== 3-(3-Hydroxyphenyl)propionic acid sulfate ==

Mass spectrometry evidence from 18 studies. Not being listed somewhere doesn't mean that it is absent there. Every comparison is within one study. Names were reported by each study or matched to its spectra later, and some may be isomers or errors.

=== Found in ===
• blood plasma (Homo sapiens) — 8 studies
• blood plasma (Mus musculus) — 3 studies
• urine (Homo sapiens) — 2 studies
• cecal contents (Mus musculus) — 2 studies
• blood plasma (Mus musculus with Plasmodium chabaudi) — 1 study
• cecum (Mus musculus) — 1 study
• blood serum (Mus musculus) — 1 study
• heart (Mus musculus) — 1 study
• colon mucosa (Mus musculus) — 1 study
• stomach contents (Mus musculus) — 1 study
• proximal small intestine contents (Mus musculus) — 1 study
• mid small intestine contents (Mus musculus) — 1 study
• distal small intestine contents (Mus musculus) — 1 study
• colon contents (Mus musculus) — 1 study
• blood plasma (Rattus norvegicus) — 1 study

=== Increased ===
• night (ZT17) vs day (ZT5) in db/m mice, in EDTA blood plasma of 10-month-old male db/m mice: 1.9x (n=3)